dss-1 (Probable 26S proteasome complex subunit dss-1) in Caenorhabditis elegans [Q95Y72]

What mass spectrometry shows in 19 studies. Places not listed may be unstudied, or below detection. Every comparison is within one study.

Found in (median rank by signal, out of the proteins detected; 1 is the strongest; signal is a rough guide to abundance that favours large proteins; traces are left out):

• adult worm [#320 of 2100 (1 study)]
• whole organism [#680 of 3500 (5 studies, 200 to 1600)]
• whole animal [#1000 of 4300 (3 studies, 710 to 1500)]
• whole body [#1100 of 5100 (7 studies, 250 to 2100)]
• gonad [#790 of 2500 (1 study)]
• embryo [#720 of 1900 (1 study)]
• intestine [#1000 of 2100 (1 study)]
• dauer larva [#1500 of 3100 (1 study)]
• larva [#1700 of 3300 (1 study)]
• L4 larva [#2600 of 6000 (1 study)]

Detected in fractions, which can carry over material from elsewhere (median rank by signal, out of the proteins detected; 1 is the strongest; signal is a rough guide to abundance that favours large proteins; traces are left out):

• L4 larva, mitochondria [#860 of 5900 (1 study)]

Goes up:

• day 5 vs day 1 of adulthood, wild type, in whole adult C. elegans worms: 3.1× (n=4)
• day 15 vs day 1 of adulthood, wild type, in whole adult C. elegans worms: 3.6× (n=4)

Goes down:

• adult day 10 vs adult day 1, in single whole adult Caenorhabditis elegans worms: 1.7× (n=10)

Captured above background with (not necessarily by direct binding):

• GCN-1 pull-down vs N2 control, in GFP-Trap pull-downs from Caenorhabditis elegans: 2.6× (n=3)

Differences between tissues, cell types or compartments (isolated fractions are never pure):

• gonad vs intestine, single-worm tissue, in Caenorhabditis elegans: 1.6× higher (n=6)
• gonad vs intestine, in Caenorhabditis elegans: 1.9× higher (n=3)